## Chlorocebus sabaeus DTYMK Deoxythymidylate kinase

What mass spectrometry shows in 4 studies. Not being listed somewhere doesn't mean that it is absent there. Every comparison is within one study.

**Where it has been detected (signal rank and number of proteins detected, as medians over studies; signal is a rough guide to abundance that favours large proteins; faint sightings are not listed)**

- COS-7 cells — no. 1400 of 7900 (1 study)
- Vero E6 cells (Chlorocebus sabaeus with Severe acute respiratory syndrome coronavirus 2) — no. 1800 of 4400 (3 studies, 1800 to 3000)
- Vero E6 cells — no. 2300 of 5100 (2 studies, 2000 to 2600)